# Rhodotorula toruloides RHTO_02848 (3-ketoacyl-CoA thiolase (POT1))

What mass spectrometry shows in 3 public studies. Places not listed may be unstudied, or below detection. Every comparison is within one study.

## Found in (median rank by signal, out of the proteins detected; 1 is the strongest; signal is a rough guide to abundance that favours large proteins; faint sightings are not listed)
* cultured cells | rank 1000 of 2800 (3 studies, 870 to 1000)

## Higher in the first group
* adapted strain with 20 mmol/L H2O2 (171 h) vs parental strain without H2O2 (168 h), both in late stationary phase — Rhodotorula toruloides cells grown on xylose in batch bioreactors — 2.1-fold (n=3)

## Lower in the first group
* 120 h stationary phase vs 48 h exponential phase — Rhodotorula toruloides cells grown on xylose in batch bioreactors — 1.6-fold (n=3)
* 168 h late stationary phase vs 48 h exponential phase — Rhodotorula toruloides cells grown on xylose in batch bioreactors — 1.7-fold (n=3)